Pseudomonas aeruginosa PA14_58330 – DUF541 domain-containing protein [A0A0H2ZH42]

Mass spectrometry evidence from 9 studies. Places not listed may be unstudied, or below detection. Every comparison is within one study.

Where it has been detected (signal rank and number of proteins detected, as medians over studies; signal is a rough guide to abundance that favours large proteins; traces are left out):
• pellicle biofilm; no. 130 of 1800 (1 study)
• cultured cells; no. 200 of 2500 (8 studies, middle half 130 to 310)

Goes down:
• Pseudomonas aeruginosa UCBPP-PA14 cells in MOPS minimal medium | nutrient-replete growth vs 48 h nitrogen starvation | 9.5x (n=4)
• Pseudomonas aeruginosa PA14 liquid cultures | 3 h vs 1 h of growth | 2.4x (n=4)